SRSF3 (Macaca fascicularis brain cDNA clone: QflA-18874, similar to human splicing factor, arginine/serine-rich 3 (SFRS3), mRNA, RefSeq: NM_003017.3), Macaca fascicularis

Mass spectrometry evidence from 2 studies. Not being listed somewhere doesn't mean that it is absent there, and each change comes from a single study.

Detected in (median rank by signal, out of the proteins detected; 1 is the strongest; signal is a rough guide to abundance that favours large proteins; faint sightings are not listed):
• cerebral cortex	rank 1900 of 5300 (1 study)
• spinal cord	rank 2300 of 5200 (1 study)

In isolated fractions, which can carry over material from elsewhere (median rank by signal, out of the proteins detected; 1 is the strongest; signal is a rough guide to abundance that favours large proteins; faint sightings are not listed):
• cerebral cortex, synaptosomes	rank 560 of 7900 (1 study)